Cell-surface proteome of untreated human trophectoderm stem cells (1 to 501 of 1002)

Human trophectoderm stem cells model the outer cell layer of the blastocyst, which attaches to and invades the endometrium at implantation. Here, untreated cells had their exposed surface proteins chemically tagged with a biotin label, then captured and identified by mass spectrometry. These cells serve as the baseline for testing how vesicles released by hormone-primed endometrial epithelial cells reshape the trophectoderm surface.

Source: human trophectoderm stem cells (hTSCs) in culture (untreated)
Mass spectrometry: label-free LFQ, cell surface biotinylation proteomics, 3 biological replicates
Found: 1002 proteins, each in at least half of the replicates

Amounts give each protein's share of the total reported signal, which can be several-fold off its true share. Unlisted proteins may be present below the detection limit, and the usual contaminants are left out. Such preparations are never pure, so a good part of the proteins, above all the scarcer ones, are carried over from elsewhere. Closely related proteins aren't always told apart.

Gene,Protein name,Amount (ppm)
ACTG1,"Actin, cytoplasmic 2",61000
EEF1A1P5/EEF1A1,Putative elongation factor 1-alpha-like 3,39000
VIM,Vimentin,39000
FN1,Fibronectin,32000
MYH9,Myosin-9,22000
ANXA2/ANXA2P2,Annexin A2,20000
FLNA,Filamin-A,15000
HSPD1,"60 kDa heat shock protein, mitochondrial",15000
LMNA,Prelamin-A/C,14000
ITGB1,Integrin beta-1,14000
P4HB,Protein disulfide-isomerase,14000
PKM,Pyruvate kinase PKM,13000
TNC,Tenascin,13000
KRT8,"Keratin, type II cytoskeletal 8",12000
PDIA3,Protein disulfide-isomerase A3,12000
CD44,CD44 antigen,12000
AHNAK,Neuroblast differentiation-associated protein AHNAK,12000
COL6A3,Collagen alpha-3(VI) chain,11000
HSP90B1,Endoplasmin,9700
ITGA2,Integrin alpha-2,9700
VCAM1,Vascular cell adhesion protein 1,9500
PLEC,Plectin,9400
SERPINH1,Serpin H1,9300
GAPDH,Glyceraldehyde-3-phosphate dehydrogenase,9100
NT5E,5'-nucleotidase,8600
HSPA5,Endoplasmic reticulum chaperone BiP,8400
TUBA1B,Tubulin alpha-1B chain,8000
TUBB4B,Tubulin beta-4B chain,7600
H4C1,Histone H4,7400
HLA-A,"HLA class I histocompatibility antigen, A alpha chain",6500
MYOF,Myoferlin,6200
DPP4,Dipeptidyl peptidase 4,5900
ANXA1,Annexin A1,5700
H3C15/H3-4/H3-3A/…,Histone H3.2,5500
FLNB,Filamin-B,5300
H2AC20/H2AC18,Histone H2A type 2-C,5200
ANXA6,Annexin A6,5100
PRDX1,Peroxiredoxin-1,4600
ENO1,Alpha-enolase,4400
KRT18,"Keratin, type I cytoskeletal 18",4200
STOM,Stomatin,4200
SLC25A6,ADP/ATP translocase 3,4200
CLTC,Clathrin heavy chain 1,4200
H2BC14/H2BC15/H2BC9/…,Histone H2B type 1-M,4100
HSPA8,Heat shock cognate 71 kDa protein,3900
TGFBI,Transforming growth factor-beta-induced protein ig-h3,3900
ATP5F1A,"ATP synthase F(1) complex subunit alpha, mitochondrial",3700
ACTN1,Alpha-actinin-1,3600
ITGAV,Integrin alpha-V,3600
ACTC1/ACTA1/ACTA2/…,"Actin, alpha cardiac muscle 1",3600
PDIA4,Protein disulfide-isomerase A4,3600
ANXA5,Annexin A5,3500
HSP90AB1,Heat shock protein HSP 90-beta,3400
ACLY,ATP-citrate synthase,3300
PRKDC,DNA-dependent protein kinase catalytic subunit,3200
ATP5F1B,"ATP synthase F(1) complex subunit beta, mitochondrial",3200
SQOR,"Sulfide:quinone oxidoreductase, mitochondrial",3100
CKAP4,Cytoskeleton-associated protein 4,3100
HNRNPU,Heterogeneous nuclear ribonucleoprotein U,3100
TGM2,Protein-glutamine gamma-glutamyltransferase 2,3000
UBC/UBB/RPS27A,Polyubiquitin-C,2900
ATP1A1,Sodium/potassium-transporting ATPase subunit alpha-1,2900
CALR,Calreticulin,2900
H1-2/H1-4/H1-3/…,Histone H1.2,2800
FLNC,Filamin-C,2800
KRT19,"Keratin, type I cytoskeletal 19",2800
EEF2,Elongation factor 2,2700
COL12A1,Collagen alpha-1(XII) chain,2700
DYNC1H1,Cytoplasmic dynein 1 heavy chain 1,2600
RPL6,Large ribosomal subunit protein eL6,2600
EIF4A3,Eukaryotic initiation factor 4A-III,2600
GANAB,Neutral alpha-glucosidase AB,2500
TLN1,Talin-1,2500
FASN,Fatty acid synthase,2500
RTN4,Reticulon,2500
PPIB,Peptidyl-prolyl cis-trans isomerase B,2400
COL6A1,Collagen alpha-1(VI) chain,2400
TUBB,Tubulin beta chain,2400
VCL,Vinculin,2300
LGALS1,Galectin-1,2300
HNRNPK,Heterogeneous nuclear ribonucleoprotein K,2000
CALU,Calumenin,2000
PDIA6,Protein disulfide-isomerase A6,2000
HADHA,"Trifunctional enzyme subunit alpha, mitochondrial",1900
ITGA1,Integrin alpha-1,1900
MVP,Major vault protein,1900
EEA1,Early endosome antigen 1,1900
BSG,Basigin,1800
ITGA3,Integrin alpha-3,1800
ITGA5,Integrin alpha-5,1700
TUFM,"Elongation factor Tu, mitochondrial",1700
CDH13,Cadherin-13,1700
ATP2B4,Plasma membrane calcium-transporting ATPase 4,1700
CCT3,T-complex protein 1 subunit gamma,1700
CANX,Calnexin,1700
LRP1,Prolow-density lipoprotein receptor-related protein 1,1700
RAN,GTP-binding nuclear protein Ran,1700
MSN,Moesin,1600
IQGAP1,Ras GTPase-activating-like protein IQGAP1,1600
ECE1,Endothelin-converting enzyme 1,1600
MYO1C,Unconventional myosin-Ic,1600
COL3A1,Collagen alpha-1(III) chain,1600
HNRNPH1,Heterogeneous nuclear ribonucleoprotein H,1500
TPBG,Trophoblast glycoprotein,1500
PRKCSH,Glucosidase 2 subunit beta,1500
PRDX4,Peroxiredoxin-4,1500
HK1,Hexokinase-1,1500
PLOD2,"Procollagen-lysine,2-oxoglutarate 5-dioxygenase 2",1500
RPS16,Small ribosomal subunit protein uS9,1500
L1CAM,Neural cell adhesion molecule L1,1500
HSPG2,Basement membrane-specific heparan sulfate proteoglycan core protein,1500
VDAC1,Non-selective voltage-gated ion channel VDAC1,1500
RCN1,Reticulocalbin-1,1400
H1-5,Histone H1.5,1400
RPS2,Small ribosomal subunit protein uS5,1400
HADHB,"Trifunctional enzyme subunit beta, mitochondrial",1400
MFGE8,Lactadherin,1400
SLC25A3,Solute carrier family 25 member 3,1400
SPTBN1,"Spectrin beta chain, non-erythrocytic 1",1300
SERPINE1,Plasminogen activator inhibitor 1,1300
G6PD,Glucose-6-phosphate 1-dehydrogenase,1300
RPS11,Small ribosomal subunit protein uS17,1300
RPL13A,Large ribosomal subunit protein uL13,1300
EPHA2,Ephrin type-A receptor 2,1300
ALCAM,CD166 antigen,1300
SLC16A3,Monocarboxylate transporter 4,1300
GLUD1/GLUD2,"Glutamate dehydrogenase 1, mitochondrial",1300
F3,Tissue factor,1300
DHX15,ATP-dependent RNA helicase DHX15,1300
CFL1,Cofilin-1,1200
EGFR,Epidermal growth factor receptor,1200
CD109,CD109 antigen,1200
PLXNB2,Plexin-B2,1200
TFRC,Transferrin receptor protein 1,1200
PRPF8,Pre-mRNA-processing-splicing factor 8,1200
TPM4,Tropomyosin alpha-4 chain,1200
LDHA,L-lactate dehydrogenase A chain,1200
CACNA2D1,Voltage-dependent calcium channel subunit alpha-2/delta-1,1200
RPS18,Small ribosomal subunit protein uS13,1200
TKT,Transketolase,1100
VDAC2,Non-selective voltage-gated ion channel VDAC2,1100
HNRNPM,Heterogeneous nuclear ribonucleoprotein M,1100
TCP1,T-complex protein 1 subunit alpha,1100
EDIL3,EGF-like repeat and discoidin I-like domain-containing protein 3,1100
PGK1,Phosphoglycerate kinase 1,1100
DSP,Desmoplakin,1100
FKBP10,Peptidyl-prolyl cis-trans isomerase FKBP10,1100
HLA-B,"HLA class I histocompatibility antigen, B alpha chain",1100
RPS3A,Small ribosomal subunit protein eS1,1100
JUP,Junction plakoglobin,1100
RPS9,Small ribosomal subunit protein uS4,1100
RACK1,Small ribosomal subunit protein RACK1,1100
PPIA,Peptidyl-prolyl cis-trans isomerase A,1000
PLOD1,"Procollagen-lysine,2-oxoglutarate 5-dioxygenase 1",1000
MYL12A/MYL12B,Myosin regulatory light chain 12A,1000
RPS3,Small ribosomal subunit protein uS3,1000
CCT8,T-complex protein 1 subunit theta,1000
SLC3A2,Amino acid transporter heavy chain SLC3A2,1000
RPS26/RPS26P11,Small ribosomal subunit protein eS26,1000
ITGB3,Integrin beta-3,1000
MDH2,"Malate dehydrogenase, mitochondrial",1000
RPN1,Dolichyl-diphosphooligosaccharide--protein glycosyltransferase subunit 1,1000
NPM1,Nucleophosmin,1000
FBLN2,Fibulin-2,980
COL6A2,Collagen alpha-2(VI) chain,970
ALDOA,Fructose-bisphosphate aldolase A,960
P4HA1,Prolyl 4-hydroxylase subunit alpha-1,960
HSP90AA1,Heat shock protein HSP 90-alpha,960
LRPPRC,"Leucine-rich PPR motif-containing protein, mitochondrial",950
SLC25A5,ADP/ATP translocase 2,940
CALD1,Caldesmon,940
HSPB1,Heat shock protein beta-1,940
RPL18,Large ribosomal subunit protein eL18,930
RPS5,Small ribosomal subunit protein uS7,930
CAV1,Caveolin-1,910
DDX17,Probable ATP-dependent RNA helicase DDX17,900
IMMT,MICOS complex subunit MIC60,900
CCT2,T-complex protein 1 subunit beta,890
EIF4A1,Eukaryotic initiation factor 4A-I,880
ASPH,Aspartyl/asparaginyl beta-hydroxylase,880
TRPA1,Transient receptor potential cation channel subfamily A member 1,870
TXNDC5,Thioredoxin domain-containing protein 5,870
RPL7,Large ribosomal subunit protein uL30,870
VCP,Transitional endoplasmic reticulum ATPase,870
HYOU1,Hypoxia up-regulated protein 1,860
HNRNPC,Heterogeneous nuclear ribonucleoproteins C1/C2,860
TPI1,Triosephosphate isomerase,860
LAMP1,Lysosome-associated membrane glycoprotein 1,850
UGGT1,UDP-glucose:glycoprotein glucosyltransferase 1,850
PTK7,Inactive tyrosine-protein kinase 7,850
IGFBP5,Insulin-like growth factor-binding protein 5,840
DDX3X,ATP-dependent RNA helicase DDX3X,840
EMILIN1,EMILIN-1,830
ERO1A,ERO1-like protein alpha,830
MRC2,C-type mannose receptor 2,820
SLC4A4,Electrogenic sodium bicarbonate cotransporter 1,810
TPM3,Tropomyosin alpha-3 chain,810
LOXL2,Lysyl oxidase homolog 2,800
HSPA9,"Stress-70 protein, mitochondrial",800
YWHAE,14-3-3 protein epsilon,800
PFN1,Profilin-1,790
NES,Nestin,790
MAP4,Microtubule-associated protein 4,790
KPNB1,Importin subunit beta-1,780
PML,Protein PML,780
ARF4,ADP-ribosylation factor 4,770
CCT6A,T-complex protein 1 subunit zeta,770
CLIC1,Chloride intracellular channel protein 1,770
RRBP1,Ribosome-binding protein 1,770
COL1A1,Collagen alpha-1(I) chain,770
HNRNPA1/HNRNPA1L2/HNRNPA1L3,Heterogeneous nuclear ribonucleoprotein A1,760
THBS1,Thrombospondin-1,760
RPL4,Large ribosomal subunit protein uL4,760
NUCB1,Nucleobindin-1,760
P4HA2,Prolyl 4-hydroxylase subunit alpha-2,740
ITGB5,Integrin beta-5,730
ACADVL,"Very long-chain specific acyl-CoA dehydrogenase, mitochondrial",730
RPSA,Small ribosomal subunit protein uS2,730
MYLK,"Myosin light chain kinase, smooth muscle",720
SOD2,"Superoxide dismutase [Mn], mitochondrial",720
NQO1,NAD(P)H dehydrogenase [quinone] 1,720
PHB2,Prohibitin-2,710
SPTAN1,"Spectrin alpha chain, non-erythrocytic 1",700
ABCC4,ATP-binding cassette sub-family C member 4,700
SEC61A1/SEC61A2,Protein transport protein Sec61 subunit alpha isoform 1,700
EEF1G,Elongation factor 1-gamma,700
PLAT,Tissue-type plasminogen activator,690
AP2B1,AP-2 complex subunit beta,680
UBA1,Ubiquitin-like modifier-activating enzyme 1,670
ACTN4,Alpha-actinin-4,670
MACF1,"Microtubule-actin cross-linking factor 1, isoforms 1/2/3/4/5",670
PXDN,Peroxidasin homolog,670
LDHB,L-lactate dehydrogenase B chain,660
PRDX6,Peroxiredoxin-6,660
XRCC6,X-ray repair cross-complementing protein 6,660
ILF3,Interleukin enhancer-binding factor 3,640
DHX9,ATP-dependent RNA helicase A,640
RPS15A,Small ribosomal subunit protein uS8,640
RPS7,Small ribosomal subunit protein eS7,630
ATP2A2,Sarcoplasmic/endoplasmic reticulum calcium ATPase 2,620
SFPQ,"Splicing factor, proline- and glutamine-rich",620
CCT7,T-complex protein 1 subunit eta,620
RPL3,Large ribosomal subunit protein uL3,610
DBN1,Drebrin,610
CCT4,T-complex protein 1 subunit delta,610
PCYOX1,Prenylcysteine oxidase 1,610
LMO7,LIM domain only protein 7,610
COPA,Coatomer subunit alpha,600
GSN,Gelsolin,600
RPL35,Large ribosomal subunit protein uL29,600
HNRNPA2B1,Heterogeneous nuclear ribonucleoproteins A2/B1,600
ESYT1,Extended synaptotagmin-1,600
P3H1,Prolyl 3-hydroxylase 1,600
THSD4,Thrombospondin type-1 domain-containing protein 4,590
TMX1,Thioredoxin-related transmembrane protein 1,590
CCN1,CCN family member 1,590
TPM2,Beta tropomyosin isoform,580
ACSL4,Long-chain-fatty-acid--CoA ligase 4,580
DPYSL3,Dihydropyrimidinase-related protein 3,580
HNRNPUL2,Heterogeneous nuclear ribonucleoprotein U-like protein 2,580
LAMC1,Laminin subunit gamma-1,580
LMAN1,Protein ERGIC-53,570
SCARB2,Lysosome membrane protein 2,570
RPS4X/RPS4Y1,"Small ribosomal subunit protein eS4, X isoform",570
CAVIN1,Caveolae-associated protein 1,570
MYL6,Myosin light polypeptide 6,570
CDCP1,CUB domain-containing protein 1,560
NOP56,Nucleolar protein 56,560
UCHL1,Ubiquitin carboxyl-terminal hydrolase isozyme L1,550
PRDX2,Peroxiredoxin-2,550
PHB1,Prohibitin 1,550
NCL,Nucleolin,550
DLD,"Dihydrolipoyl dehydrogenase, mitochondrial",540
HNRNPA3,Heterogeneous nuclear ribonucleoprotein A3,540
PSMD2,26S proteasome non-ATPase regulatory subunit 2,530
MMP14,Matrix metalloproteinase-14,530
PBXIP1,Pre-B-cell leukemia transcription factor-interacting protein 1,530
CS,"Citrate synthase, mitochondrial",530
PGAM1,Phosphoglycerate mutase 1,530
RAI14,Ankycorbin,530
RPL17,Large ribosomal subunit protein uL22,520
LAMB1,Laminin subunit beta-1,510
ADAM10,Disintegrin and metalloproteinase domain-containing protein 10,510
CTSB,Cathepsin B,510
UQCRC1,"Cytochrome b-c1 complex subunit 1, mitochondrial",500
HTRA3,Serine protease HTRA3,500
MYH10,Myosin-10,500
TAPBP,Tapasin,500
CNN3,Calponin-3,500
SLC25A11,Mitochondrial 2-oxoglutarate/malate carrier protein,500
IKBIP,Inhibitor of nuclear factor kappa-B kinase-interacting protein,490
CDH11,Cadherin-11,490
PFKP,"ATP-dependent 6-phosphofructokinase, platelet type",490
CSE1L,Exportin-2,490
ANXA11,Annexin A11,480
HEXB,Beta-hexosaminidase subunit beta,480
ARF1/ARF3,ADP-ribosylation factor 1,480
ERMP1,Endoplasmic reticulum metallopeptidase 1,480
HMCN1,Hemicentin-1,480
RPL8,Large ribosomal subunit protein uL2,470
RHOA/RHOC,Transforming protein RhoA,470
ACAT1,"Acetyl-CoA acetyltransferase, mitochondrial",470
WDR1,WD repeat-containing protein 1,460
ERAP1,Endoplasmic reticulum aminopeptidase 1,460
MTCH2,Mitochondrial carrier homolog 2,460
YWHAZ,14-3-3 protein zeta/delta,460
CEMIP,Cell migration-inducing and hyaluronan-binding protein,450
RPL5,Large ribosomal subunit protein uL18,450
ARPC2,Actin-related protein 2/3 complex subunit 2,450
EPRS1,Bifunctional glutamate/proline--tRNA ligase,450
COL1A2,Collagen alpha-2(I) chain,450
RPL10A,Large ribosomal subunit protein uL1,440
PVR,Poliovirus receptor,440
UTRN,Utrophin,440
LGALS3BP,Galectin-3-binding protein,440
GOT2,"Aspartate aminotransferase, mitochondrial",440
PDCD6IP,Programmed cell death 6-interacting protein,440
SUSD2,Sushi domain-containing protein 2,440
NNMT,Nicotinamide N-methyltransferase,440
CRTAP,Cartilage-associated protein,440
SLC25A24,Mitochondrial adenyl nucleotide antiporter SLC25A24,430
PDGFRA,Platelet-derived growth factor receptor alpha,430
HSPA1B/HSPA1A,Heat shock 70 kDa protein 1B,430
SND1,Staphylococcal nuclease domain-containing protein 1,430
CAP1,Adenylyl cyclase-associated protein 1,420
LMAN2,Vesicular integral-membrane protein VIP36,420
ATP5PO,"ATP synthase peripheral stalk subunit OSCP, mitochondrial",420
RPL23A,Large ribosomal subunit protein uL23,420
PTBP1,Polypyrimidine tract-binding protein 1,410
PA2G4,Proliferation-associated protein 2G4,410
RAP1B/RAP1BL,Ras-related protein Rap-1b,410
PLOD3,Multifunctional procollagen lysine hydroxylase and glycosyltransferase LH3,400
LMNB2,Lamin-B2,400
RPS6,Small ribosomal subunit protein eS6,400
HNRNPL,Heterogeneous nuclear ribonucleoprotein L,400
ALDH2,"Aldehyde dehydrogenase, mitochondrial",400
TALDO1,Transaldolase,400
DPYSL2,Dihydropyrimidinase-related protein 2,400
GNAI2,Guanine nucleotide-binding protein G(i) subunit alpha-2,400
DLST,"Dihydrolipoyllysine-residue succinyltransferase component of 2-oxoglutarate dehydrogenase complex, mitochondrial",390
RPL13,Large ribosomal subunit protein eL13,390
FSCN1,Fascin,390
HDLBP,Vigilin,390
CAND1,Cullin-associated NEDD8-dissociated protein 1,390
ACAA2,"3-ketoacyl-CoA thiolase, mitochondrial",380
EHD2,EH domain-containing protein 2,380
APMAP,Adipocyte plasma membrane-associated protein,370
RPN2,Dolichyl-diphosphooligosaccharide--protein glycosyltransferase subunit 2,370
UGDH,UDP-glucose 6-dehydrogenase,370
MACROH2A1,Core histone macro-H2A.1,370
PDGFRB,Platelet-derived growth factor receptor beta,370
IARS2,"Isoleucine--tRNA ligase, mitochondrial",360
VASN,Vasorin,360
RPL35A,Large ribosomal subunit protein eL33,360
NAMPT,Nicotinamide phosphoribosyltransferase,360
ERP29,Endoplasmic reticulum resident protein 29,360
NIBAN2,Protein Niban 2,360
CTTN,Src substrate cortactin,360
RPS20,Small ribosomal subunit protein uS10,360
GARS1,Glycine--tRNA ligase,350
DDR2,Discoidin domain-containing receptor 2,350
PCBP2,Poly(rC)-binding protein 2,350
RBM14,RNA-binding protein 14,350
NOP58,Nucleolar protein 58,350
ERP44,Endoplasmic reticulum resident protein 44,350
NUCB2,Nucleobindin-2,350
ITGA6,Integrin alpha-6,350
CYP2S1,Cytochrome P450 2S1,350
EIF3A,Eukaryotic translation initiation factor 3 subunit A,350
IGF2R,Cation-independent mannose-6-phosphate receptor,350
COL5A1,Collagen alpha-1(V) chain,350
AP2M1,AP-2 complex subunit mu,350
FXR1,RNA-binding protein FXR1,340
ADAMTS19,A disintegrin and metalloproteinase with thrombospondin motifs 19,340
SEPTIN9,Septin-9,340
MATR3,Matrin-3,340
RPS25,Small ribosomal subunit protein eS25,340
COPG1,Coatomer subunit gamma-1,340
PDLIM5,PDZ and LIM domain protein 5,340
NNT,"NAD(P) transhydrogenase, mitochondrial",340
CAPZB,F-actin-capping protein subunit beta,340
CSPG4,Chondroitin sulfate proteoglycan 4,340
ERGIC1,Endoplasmic reticulum-Golgi intermediate compartment protein 1,340
SFXN1,Sideroflexin-1,330
GALNT2,Polypeptide N-acetylgalactosaminyltransferase 2,330
RTCB,RNA-splicing ligase RtcB homolog,330
RUVBL1,RuvB-like 1,330
CAT,Catalase,330
HSPH1,Heat shock protein 105 kDa,330
RPLP0/RPLP0P6,Large ribosomal subunit protein uL10,330
IGFBP3,Insulin-like growth factor-binding protein 3,330
SEPTIN7,Septin-7,330
RPS8,Small ribosomal subunit protein eS8,320
RAB5C,Ras-related protein Rab-5C,320
DDX1,ATP-dependent RNA helicase DDX1,320
SHMT2,"Serine hydroxymethyltransferase, mitochondrial",320
PABPC1/PABPC3,Polyadenylate-binding protein 1,320
ANPEP,Aminopeptidase N,310
ATP1B3,Sodium/potassium-transporting ATPase subunit beta-3,310
RPL9,Large ribosomal subunit protein uL6,310
TIMP3,Metalloproteinase inhibitor 3,310
RPL23,Large ribosomal subunit protein uL14,310
ITGA11,Integrin alpha-11,310
COPB2,Coatomer subunit beta',310
RAB7A,Ras-related protein Rab-7a,300
TUBB3,Tubulin beta-3 chain,300
SLC1A5,Neutral amino acid transporter B(0),300
TRIOBP,TRIO and F-actin-binding protein,300
PALLD,Palladin,300
GSTP1,Glutathione S-transferase P,290
HP1BP3,Heterochromatin protein 1-binding protein 3,290
PSME2,Proteasome activator complex subunit 2,290
DDX39B,Spliceosome RNA helicase DDX39B,290
PLAU,Urokinase-type plasminogen activator,290
FABP5,Fatty acid-binding protein 5,290
LSS,Lanosterol synthase,290
HNRNPD,Heterogeneous nuclear ribonucleoprotein D0,290
FAP,Prolyl endopeptidase FAP,290
EHD1,EH domain-containing protein 1,290
SNRNP200,U5 small nuclear ribonucleoprotein 200 kDa helicase,290
RPL7A,Large ribosomal subunit protein eL8,290
RANBP2,E3 SUMO-protein ligase RanBP2,290
CTSD,Cathepsin D,290
RPL15,Large ribosomal subunit protein eL15,290
IL6ST,Interleukin-6 receptor subunit beta,290
ETFB,Electron transfer flavoprotein subunit beta,290
RPL11,Large ribosomal subunit protein uL5,290
CYB5R3,NADH-cytochrome b5 reductase 3,280
TMEM43,Transmembrane protein 43,280
CCT5,T-complex protein 1 subunit epsilon,280
RPL14,Large ribosomal subunit protein eL14,280
TUBB6,Tubulin beta-6 chain,280
SF3B1,Splicing factor 3B subunit 1,280
RPS13,Small ribosomal subunit protein uS15,280
FLOT1,Flotillin-1,280
PLS3,Plastin-3,280
ACTR1B/ACTR1A,Beta-centractin,280
RAB11B/RAB11A,Ras-related protein Rab-11B,280
RUVBL2,RuvB-like 2,280
PSMB1,Proteasome subunit beta type-1,280
COPB1,Coatomer subunit beta,280
FAS,Tumor necrosis factor receptor superfamily member 6,270
PAICS,Bifunctional phosphoribosylaminoimidazole carboxylase/phosphoribosylaminoimidazole succinocarboxamide synthetase,270
EMD,Emerin,270
VAT1,Synaptic vesicle membrane protein VAT-1 homolog,270
DDOST,Dolichyl-diphosphooligosaccharide--protein glycosyltransferase 48 kDa subunit,270
AKR1B1,Aldo-keto reductase family 1 member B1,270
CD47,Leukocyte surface antigen CD47,270
BCAP31,B-cell receptor-associated protein 31,270
EIF5A/EIF5AL1,Eukaryotic translation initiation factor 5A-1,270
RPL18A,Large ribosomal subunit protein eL20,270
IARS1,"Isoleucine--tRNA ligase, cytoplasmic",270
NONO,Non-POU domain-containing octamer-binding protein,270
SPON2,Spondin-2,270
PARP1,Poly [ADP-ribose] polymerase 1,270
LUM,Lumican,270
RAC1,Ras-related C3 botulinum toxin substrate 1,260
SFXN3,Sideroflexin-3,260
SURF4,Surfeit locus protein 4,260
ILK,Scaffold protein ILK,260
NID2,Nidogen-2,260
CAD,Multifunctional protein CAD,260
FHL2,Four and a half LIM domains protein 2,260
NECTIN2,Nectin-2,250
PRDX3,"Thioredoxin-dependent peroxide reductase, mitochondrial",250
CAPNS1,Calpain small subunit 1,250
SEC23A,Protein transport protein Sec23A,250
FLOT2,Flotillin-2,250
HSD17B4,Peroxisomal multifunctional enzyme type 2,250
RAB6A/RAB6B,Ras-related protein Rab-6A,250
IDH2,"Isocitrate dehydrogenase [NADP], mitochondrial",250
SF3A1,Splicing factor 3A subunit 1,250
NDUFB10,NADH dehydrogenase [ubiquinone] 1 beta subcomplex subunit 10,250
GCN1,Stalled ribosome sensor GCN1,250
ELAVL1,ELAV-like protein 1,250
PPP2R1A,Serine/threonine-protein phosphatase 2A 65 kDa regulatory subunit A alpha isoform,250
SSR4,Translocon-associated protein subunit delta,250
RPS10/RPS10P5,Small ribosomal subunit protein eS10,250
PLD3,5'-3' exonuclease PLD3,240
MME,Neprilysin,240
GSR,"Glutathione reductase, mitochondrial",240
ANXA4,Annexin A4,240
ATAD3A,ATPase family AAA domain-containing protein 3A,240
APEX1,DNA repair nuclease/redox regulator APEX1,240
TARDBP,TAR DNA-binding protein 43,240
CTNNA1,Catenin alpha-1,240
FBN1,Fibrillin-1,240
NDUFS1,"NADH-ubiquinone oxidoreductase 75 kDa subunit, mitochondrial",240
APOL2,Apolipoprotein L2,240
RPS14,Small ribosomal subunit protein uS11,240
COLGALT1,Procollagen galactosyltransferase 1,240
PSMC1,26S proteasome regulatory subunit 4,240
PPP1CB,Serine/threonine-protein phosphatase PP1-beta catalytic subunit,230
A0A1W2PNV4,Actin-related protein 2/3 complex subunit 1A,230
DARS1,"Aspartate--tRNA ligase, cytoplasmic",230
NUMA1,Nuclear mitotic apparatus protein 1,230
SEPTIN2,Septin-2,230
FUBP1,Far upstream element-binding protein 1,230
LRPAP1,Alpha-2-macroglobulin receptor-associated protein,230
IGF1R,Insulin-like growth factor 1 receptor,230
SLC2A1,"Solute carrier family 2, facilitated glucose transporter member 1",230

Near the top are adhesion and matrix proteins: fibronectin, tenascin, collagen VI, CD44, VCAM1, the ecto-enzymes NT5E and DPP4, and the integrins beta-1, alpha-2 and alpha-V. These suit a cell type that must attach to and invade tissue. Surface capture is never pure, so abundant intracellular proteins such as actin, histones, ER chaperones and mitochondrial HSP60 also appear, and their rank says little about surface exposure. Values are each protein's share of total measured intensity in the sample, not absolute amounts.